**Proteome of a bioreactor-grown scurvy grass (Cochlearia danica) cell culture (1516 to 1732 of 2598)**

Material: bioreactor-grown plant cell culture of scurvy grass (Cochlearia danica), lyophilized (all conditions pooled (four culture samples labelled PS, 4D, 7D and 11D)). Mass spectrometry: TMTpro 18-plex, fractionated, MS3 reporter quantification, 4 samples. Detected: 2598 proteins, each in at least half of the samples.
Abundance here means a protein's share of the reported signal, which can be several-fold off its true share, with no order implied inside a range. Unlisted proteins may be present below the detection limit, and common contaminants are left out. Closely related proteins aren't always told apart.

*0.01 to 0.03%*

| symbol | protein | organism |
| --- | --- | --- |
| ABA2 | Xanthoxin dehydrogenase | Arabidopsis thaliana |
| ABCC1 | ABC transporter C family member 1 | Arabidopsis thaliana |
| ABCD1 | ABC transporter D family member 1 | Arabidopsis thaliana |
| ABCI8 | Iron-sulfur cluster assembly SufBD family protein ABCI8, chloroplastic | Arabidopsis thaliana |
| ACLA-1 | ATP-citrate synthase alpha chain protein 1 | Arabidopsis thaliana |
| ACT1 | Actin-1 | Arabidopsis thaliana |
| AGT2 | Alanine--glyoxylate aminotransferase 2 homolog 1, mitochondrial | Arabidopsis thaliana |
| AHA2 | ATPase 2, plasma membrane-type | Arabidopsis thaliana |
| AHA4 | ATPase 4, plasma membrane-type | Arabidopsis thaliana |
| AHK4 | Histidine kinase 4 | Arabidopsis thaliana |
| AL6 | PHD finger protein ALFIN-LIKE 6 | Arabidopsis thaliana |
| AOX1A | Ubiquinol oxidase 1a, mitochondrial | Arabidopsis thaliana |
| APXS | L-ascorbate peroxidase S, chloroplastic/mitochondrial | Arabidopsis thaliana |
| ARR12 | Two-component response regulator ARR12 | Arabidopsis thaliana |
| At1g08880 | Probable histone H2AXa | Arabidopsis thaliana |
| At1g27190 | Probable inactive receptor kinase At1g27190 | Arabidopsis thaliana |
| At1g30630 | Coatomer subunit epsilon-1 | Arabidopsis thaliana |
| At1g36730 | Probable eukaryotic translation initiation factor 5-1 | Arabidopsis thaliana |
| At1g43190 | Polypyrimidine tract-binding protein homolog 3 | Arabidopsis thaliana |
| At1g67980 | Putative caffeoyl-CoA O-methyltransferase At1g67980 | Arabidopsis thaliana |
| At2g01630 | Glucan endo-1,3-beta-glucosidase 3 | Arabidopsis thaliana |
| At2g18990 | Thioredoxin domain-containing protein 9 homolog | Arabidopsis thaliana |
| At2g23090 | Uncharacterized protein At2g23090 | Arabidopsis thaliana |
| At2g23930 | Probable small nuclear ribonucleoprotein G | Arabidopsis thaliana |
| At2g29580 | Zinc finger CCCH domain-containing protein 25 | Arabidopsis thaliana |
| At3g08680 | Probable inactive receptor kinase At3g08680 | Arabidopsis thaliana |
| At3g46100 | Histidine--tRNA ligase, chloroplastic/mitochondrial | Arabidopsis thaliana |
| At3g60510 | 3-hydroxyisobutyryl-CoA hydrolase-like protein 1, mitochondrial | Arabidopsis thaliana |
| At3g63000 | NPL4-like protein 1 | Arabidopsis thaliana |
| At4g18465 | Probable pre-mRNA-splicing factor ATP-dependent RNA helicase DEAH9 | Arabidopsis thaliana |
| At4g24780 | Probable pectate lyase 18 | Arabidopsis thaliana |
| At4g29530 | Thiamine phosphate phosphatase-like protein | Arabidopsis thaliana |
| At5g19680 | Protein phosphatase 1 regulatory inhibitor subunit PPP1R7 homolog | Arabidopsis thaliana |
| At5g58330 | Malate dehydrogenase [NADP], chloroplastic | Arabidopsis thaliana |
| B'BETA | Serine/threonine protein phosphatase 2A 57 kDa regulatory subunit B' beta isoform | Arabidopsis thaliana |
| B'ETA | Serine/threonine protein phosphatase 2A 59 kDa regulatory subunit B' eta isoform | Arabidopsis thaliana |
| BAGP1 | BAG-associated GRAM protein 1 | Arabidopsis thaliana |
| BAM1 | Beta-amylase 1, chloroplastic | Arabidopsis thaliana |
| BCAT3 | Branched-chain-amino-acid aminotransferase 3, chloroplastic | Arabidopsis thaliana |
| BIG3 | Brefeldin A-inhibited guanine nucleotide-exchange protein 3 | Arabidopsis thaliana |
| BIP3 | Heat shock 70 kDa protein BIP3 | Arabidopsis thaliana |
| BOLA2 | Protein BOLA2 | Arabidopsis thaliana |
| BXL6 | Probable beta-D-xylosidase 6 | Arabidopsis thaliana |
| BXL7 | Probable beta-D-xylosidase 7 | Arabidopsis thaliana |
| BZIP30 | bZIP transcription factor 30 | Arabidopsis thaliana |
| CAD1 | Probable cinnamyl alcohol dehydrogenase 1 | Arabidopsis thaliana |
| CBL3 | Calcineurin B-like protein 3 | Arabidopsis thaliana |
| CDC48B | Cell division control protein 48 homolog B | Arabidopsis thaliana |
| CDC73 | Protein CDC73 homolog | Arabidopsis thaliana |
| CDKB2-2 | Cyclin-dependent kinase B2-2 | Arabidopsis thaliana |
| CEQORH | Chloroplast envelope quinone oxidoreductase homolog | Arabidopsis thaliana |
| CGS1 | Cystathionine gamma-synthase 1, chloroplastic | Arabidopsis thaliana |
| CID12 | Polyadenylate-binding protein-interacting protein 12 | Arabidopsis thaliana |
| CKB2 | Casein kinase II subunit beta-2 | Arabidopsis thaliana |
| CLPP2 | ATP-dependent Clp protease proteolytic subunit 2, mitochondrial | Arabidopsis thaliana |
| CML24 | Calcium-binding protein CML24 | Arabidopsis thaliana |
| CML49 | Probable calcium-binding protein CML49 | Arabidopsis thaliana |
| CNX2 | GTP 3',8-cyclase, mitochondrial | Arabidopsis thaliana |
| CPK15 | Calcium-dependent protein kinase 15 | Arabidopsis thaliana |
| CPK2 | Calcium-dependent protein kinase 2 | Arabidopsis thaliana |
| CSN1 | COP9 signalosome complex subunit 1 | Arabidopsis thaliana |
| CYCT1-5 | Cyclin-T1-5 | Arabidopsis thaliana |
| CYP59 | Peptidyl-prolyl cis-trans isomerase CYP59 | Arabidopsis thaliana |
| CYP71B28 | Cytochrome P450 71B28 | Arabidopsis thaliana |
| DCAF1 | DDB1- and CUL4-associated factor homolog 1 | Arabidopsis thaliana |
| DELTA-OAT | Ornithine aminotransferase, mitochondrial | Arabidopsis thaliana |
| DF1 | Trihelix transcription factor DF1 | Arabidopsis thaliana |
| DGK3 | Diacylglycerol kinase 3 | Arabidopsis thaliana |
| DHAR2 | Glutathione S-transferase DHAR2 | Arabidopsis thaliana |
| EBP2 | Probable rRNA-processing protein EBP2 homolog | Arabidopsis thaliana |
| EIF2A | Eukaryotic translation initiation factor 2 subunit alpha | Arabidopsis thaliana |
| ELF5A-3 | Eukaryotic translation initiation factor 5A-3 | Arabidopsis thaliana |
| EMB1187 | Probable ethanolamine kinase | Arabidopsis thaliana |
| ENO1 | Enolase 1, chloroplastic | Arabidopsis thaliana |
| EPSIN2 | Clathrin interactor EPSIN 2 | Arabidopsis thaliana |
| ERDJ2A | DnaJ protein ERDJ2A | Arabidopsis thaliana |
| EXO70B1 | Exocyst complex component EXO70B1 | Arabidopsis thaliana |
| FAB2 | Stearoyl-[acyl-carrier-protein] 9-desaturase 7, chloroplastic | Arabidopsis thaliana |
| FDM3 | Factor of DNA methylation 3 | Arabidopsis thaliana |
| FGT1 | Protein FORGETTER 1 | Arabidopsis thaliana |
| FIM5 | Fimbrin-5 | Arabidopsis thaliana |
| FIP2 | FH protein interacting protein FIP2 | Arabidopsis thaliana |
| FIPS5 | FIP1[V]-like protein | Arabidopsis thaliana |
| FLA10 | Fasciclin-like arabinogalactan protein 10 | Arabidopsis thaliana |
| FPGS2 | Folylpolyglutamate synthase | Arabidopsis thaliana |
| FRO1 | NADH dehydrogenase [ubiquinone] iron-sulfur protein 4, mitochondrial | Arabidopsis thaliana |
| FTSH10 | ATP-dependent zinc metalloprotease FTSH 10, mitochondrial | Arabidopsis thaliana |
| GAMMACAL2 | Gamma carbonic anhydrase-like 2, mitochondrial | Arabidopsis thaliana |
| GAUT8 | Galacturonosyltransferase 8 | Arabidopsis thaliana |
| GB210 | Nuclear pore complex protein GP210 | Arabidopsis thaliana |
| GH3.4 | Indole-3-acetic acid-amido synthetase GH3.4 | Arabidopsis thaliana |
| GLDP2 | Glycine dehydrogenase (decarboxylating) 2, mitochondrial | Arabidopsis thaliana |
| GLYR1 | Glyoxylate/succinic semialdehyde reductase 1 | Arabidopsis thaliana |
| GPP1 | (DL)-glycerol-3-phosphatase 1, mitochondrial | Arabidopsis thaliana |
| GPX1 | Phospholipid hydroperoxide glutathione peroxidase 1, chloroplastic | Arabidopsis thaliana |
| GSNAP | Gamma-soluble NSF attachment protein | Arabidopsis thaliana |
| GULLO4 | Probable L-gulonolactone oxidase 4 | Arabidopsis thaliana |
| GWD3 | Phosphoglucan, water dikinase, chloroplastic | Arabidopsis thaliana |
| HISN1B | ATP phosphoribosyltransferase 2, chloroplastic | Arabidopsis thaliana |
| HISN5A | Imidazoleglycerol-phosphate dehydratase 1, chloroplastic | Arabidopsis thaliana |
| HPD | 4-hydroxyphenylpyruvate dioxygenase | Arabidopsis thaliana |
| HPR2 | Glyoxylate/hydroxypyruvate reductase A HPR2 | Arabidopsis thaliana |
| IBR3 | Probable acyl-CoA dehydrogenase IBR3 | Arabidopsis thaliana |
| IMPA1 | Importin subunit alpha-1 | Arabidopsis thaliana |
| IMPA4 | Importin subunit alpha-4 | Arabidopsis thaliana |
| IMPA6 | Importin subunit alpha-6 | Arabidopsis thaliana |
| IPS1 | Inositol-3-phosphate synthase isozyme 1 | Arabidopsis thaliana |
| ISPF | 2-C-methyl-D-erythritol 2,4-cyclodiphosphate synthase, chloroplastic | Arabidopsis thaliana |
| ISPH | 4-hydroxy-3-methylbut-2-enyl diphosphate reductase, chloroplastic | Arabidopsis thaliana |
| KEG | E3 ubiquitin-protein ligase KEG | Arabidopsis thaliana |
| KIN14N | Kinesin-like protein KIN-14N | Arabidopsis thaliana |
| LCB2b | Long chain base biosynthesis protein 2b | Arabidopsis thaliana |
| LHT1 | Lysine histidine transporter 1 | Arabidopsis thaliana |
| LOX6 | Lipoxygenase 6, chloroplastic | Arabidopsis thaliana |
| LSG1-2 | GTPase LSG1-2 | Arabidopsis thaliana |
| LTA2 | Dihydrolipoyllysine-residue acetyltransferase component 4 of pyruvate dehydrogenase complex, chloroplastic | Arabidopsis thaliana |
| LUG | Transcriptional corepressor LEUNIG | Arabidopsis thaliana |
| LUT2 | Lycopene epsilon cyclase, chloroplastic | Arabidopsis thaliana |
| MAP2B | Methionine aminopeptidase 2B | Arabidopsis thaliana |
| MDH2 | Malate dehydrogenase 2, cytoplasmic | Arabidopsis thaliana |
| MED18 | Mediator of RNA polymerase II transcription subunit 18 | Arabidopsis thaliana |
| MHF2 | Protein MHF2 homolog | Arabidopsis thaliana |
| MNS2 | Mannosyl-oligosaccharide 1,2-alpha-mannosidase MNS2 | Arabidopsis thaliana |
| MPK11 | Mitogen-activated protein kinase 11 | Arabidopsis thaliana |
| MPK4 | Mitogen-activated protein kinase 4 | Arabidopsis thaliana |
| MPK6 | Mitogen-activated protein kinase 6 | Arabidopsis thaliana |
| NANMT1 | Nicotinate N-methyltransferase 1 | Arabidopsis thaliana |
| NAP1 | Protein NAP1 | Arabidopsis thaliana |
| NCS6 | Cytoplasmic tRNA 2-thiolation protein 1 | Arabidopsis thaliana |
| NFYC3 | Nuclear transcription factor Y subunit C-3 | Arabidopsis thaliana |
| NOP5-1 | Probable nucleolar protein 5-1 | Arabidopsis thaliana |
| NTF2 | Nuclear transport factor 2 | Arabidopsis thaliana |
| NUP88 | Nuclear pore complex protein NUP88 | Arabidopsis thaliana |
| O49809 | Glyoxysomal fatty acid beta-oxidation multifunctional protein MFP-a | Brassica napus |
| ORP3C | Oxysterol-binding protein-related protein 3C | Arabidopsis thaliana |
| OST1B | Dolichyl-diphosphooligosaccharide--protein glycosyltransferase subunit 1B | Arabidopsis thaliana |
| P34794 | RuBisCO large subunit-binding protein subunit alpha, chloroplastic | Brassica napus |
| P4H1 | Prolyl 4-hydroxylase 1 | Arabidopsis thaliana |
| P4H4 | Probable prolyl 4-hydroxylase 4 | Arabidopsis thaliana |
| PAE12 | Pectin acetylesterase 12 | Arabidopsis thaliana |
| PAT1 | Protein PAT1 homolog | Arabidopsis thaliana |
| PER37 | Peroxidase 37 | Arabidopsis thaliana |
| PER42 | Peroxidase 42 | Arabidopsis thaliana |
| PEX14 | Peroxisomal membrane protein PEX14 | Arabidopsis thaliana |
| PEX19-1 | Peroxisome biogenesis protein 19-1 | Arabidopsis thaliana |
| PFD1 | Prefoldin subunit 1 | Arabidopsis thaliana |
| PFK5 | ATP-dependent 6-phosphofructokinase 5, chloroplastic | Arabidopsis thaliana |
| PFK6 | ATP-dependent 6-phosphofructokinase 6 | Arabidopsis thaliana |
| PFP-ALPHA2 | Pyrophosphate--fructose 6-phosphate 1-phosphotransferase subunit alpha 2 | Arabidopsis thaliana |
| PFP-BETA2 | Pyrophosphate--fructose 6-phosphate 1-phosphotransferase subunit beta 2 | Arabidopsis thaliana |
| PHS1 | Alpha-glucan phosphorylase 1 | Arabidopsis thaliana |
| PI4KA1 | Phosphatidylinositol 4-kinase alpha 1 | Arabidopsis thaliana |
| PNG1 | Peptide-N(4)-(N-acetyl-beta-glucosaminyl)asparagine amidase | Arabidopsis thaliana |
| PORB | Protochlorophyllide reductase B, chloroplastic | Arabidopsis thaliana |
| PRXIIB | Peroxiredoxin-2B | Arabidopsis thaliana |
| PTI13 | PTI1-like tyrosine-protein kinase 3 | Arabidopsis thaliana |
| PYRD | Dihydroorotate dehydrogenase (quinone), mitochondrial | Arabidopsis thaliana |
| Q96539 | 10 kDa chaperonin | Brassica napus |
| QPT | Nicotinate-nucleotide pyrophosphorylase [carboxylating], chloroplastic | Arabidopsis thaliana |
| RABA5E | Ras-related protein RABA5e | Arabidopsis thaliana |
| RABD2B | Ras-related protein RABD2b | Arabidopsis thaliana |
| RABH1E | Ras-related protein RABH1e | Arabidopsis thaliana |
| RBP47B | Polyadenylate-binding protein RBP47B | Arabidopsis thaliana |
| RH12 | DEAD-box ATP-dependent RNA helicase 12 | Arabidopsis thaliana |
| RH13 | DEAD-box ATP-dependent RNA helicase 13 | Arabidopsis thaliana |
| RIBA1 | Bifunctional riboflavin biosynthesis protein RIBA 1, chloroplastic | Arabidopsis thaliana |
| RID2 | 18S rRNA (guanine-N(7))-methyltransferase RID2 | Arabidopsis thaliana |
| RPL17A | Large ribosomal subunit protein uL22z | Arabidopsis thaliana |
| RPL3A | Large ribosomal subunit protein uL3c | Arabidopsis thaliana |
| RPL7AB | Large ribosomal subunit protein eL8y | Arabidopsis thaliana |
| RPL9 | Large ribosomal subunit protein bL9c | Arabidopsis thaliana |
| RPN2 | Dolichyl-diphosphooligosaccharide--protein glycosyltransferase subunit 2 | Arabidopsis thaliana |
| rpoB | DNA-directed RNA polymerase subunit beta | Lobularia maritima |
| RPS20 | Small ribosomal subunit protein bS20c | Arabidopsis thaliana |
| RPS3AB | Small ribosomal subunit protein eS1y | Arabidopsis thaliana |
| rps5 | Small ribosomal subunit protein uS5c | Arabidopsis thaliana |
| RRP45B | Exosome complex component RRP45B | Arabidopsis thaliana |
| SBT1.8 | Subtilisin-like protease SBT1.8 | Arabidopsis thaliana |
| SCD1 | DENN domain and WD repeat-containing protein SCD1 | Arabidopsis thaliana |
| SDF2 | Stromal cell-derived factor 2-like protein | Arabidopsis thaliana |
| SEC23F | Protein transport protein SEC23 F | Arabidopsis thaliana |
| SEC5B | Exocyst complex component SEC5B | Arabidopsis thaliana |
| SERGT1 | Peptidyl serine alpha-galactosyltransferase | Arabidopsis thaliana |
| SKI3 | Tetratricopeptide repeat protein SKI3 | Arabidopsis thaliana |
| SMP2 | Pre-mRNA-splicing factor SLU7-B | Arabidopsis thaliana |
| SNF4 | Sucrose nonfermenting 4-like protein | Arabidopsis thaliana |
| SPP2 | Probable sucrose-phosphatase 2 | Arabidopsis thaliana |
| SQD1 | UDP-sulfoquinovose synthase, chloroplastic | Arabidopsis thaliana |
| SRK2G | Serine/threonine-protein kinase SRK2G | Arabidopsis thaliana |
| SUMO1 | Small ubiquitin-related modifier 1 | Arabidopsis thaliana |
| SYP32 | Syntaxin-32 | Arabidopsis thaliana |
| TAF15B | Transcription initiation factor TFIID subunit 15b | Arabidopsis thaliana |
| TAP46 | PP2A regulatory subunit TAP46 | Arabidopsis thaliana |
| TMN1 | Transmembrane 9 superfamily member 1 | Arabidopsis thaliana |
| TMN2 | Transmembrane 9 superfamily member 2 | Arabidopsis thaliana |
| TMN7 | Transmembrane 9 superfamily member 7 | Arabidopsis thaliana |
| TON2 | Probable serine/threonine-protein phosphatase 2A regulatory subunit B'' subunit TON2 | Arabidopsis thaliana |
| TOR | Serine/threonine-protein kinase TOR | Arabidopsis thaliana |
| TPS10 | Probable alpha,alpha-trehalose-phosphate synthase [UDP-forming] 10 | Arabidopsis thaliana |
| UBC13 | Ubiquitin-conjugating enzyme E2 13 | Arabidopsis thaliana |
| UBC5 | Ubiquitin-conjugating enzyme E2 5 | Arabidopsis thaliana |
| UBP5 | Ubiquitin carboxyl-terminal hydrolase 5 | Arabidopsis thaliana |
| UGD1 | UDP-glucose 6-dehydrogenase 1 | Arabidopsis thaliana |
| UGE1 | Bifunctional UDP-glucose 4-epimerase and UDP-xylose 4-epimerase 1 | Arabidopsis thaliana |
| UKL2 | Uridine/cytidine kinase UKL1, chloroplastic | Arabidopsis thaliana |
| UREG | Urease accessory protein G | Arabidopsis thaliana |
| UVR8 | Ultraviolet-B receptor UVR8 | Arabidopsis thaliana |
| UXS1 | UDP-glucuronic acid decarboxylase 1 | Arabidopsis thaliana |
| VAMP726 | Putative vesicle-associated membrane protein 726 | Arabidopsis thaliana |
| VAMP727 | Vesicle-associated membrane protein 727 | Arabidopsis thaliana |
| VPS28-1 | Vacuolar protein sorting-associated protein 28 homolog 1 | Arabidopsis thaliana |
| VPS35A | Vacuolar protein sorting-associated protein 35A | Arabidopsis thaliana |
| VPS35C | Vacuolar protein sorting-associated protein 35C | Arabidopsis thaliana |
| VPS45 | Vacuolar protein sorting-associated protein 45 homolog | Arabidopsis thaliana |
| WNK11 | Probable serine/threonine-protein kinase WNK11 | Arabidopsis thaliana |
| XI-2 | Myosin-6 | Arabidopsis thaliana |
| XPO1B | Protein EXPORTIN 1B | Arabidopsis thaliana |